Title: MOCS1 Isoform of A0A9L0SBH6, Molybdenum cofactor synthesis 1 in Equus caballus

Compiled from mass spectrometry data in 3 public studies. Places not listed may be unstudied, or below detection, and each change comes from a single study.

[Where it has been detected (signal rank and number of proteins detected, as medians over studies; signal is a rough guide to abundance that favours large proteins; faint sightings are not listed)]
left atrium — no. 1600 of 2800 (2 studies, 1400 to 1800)
right atrium — no. 1700 of 3000 (1 study)
left ventricle — no. 2200 of 3600 (2 studies, 1500 to 3000)
right ventricle — no. 3200 of 4600 (1 study)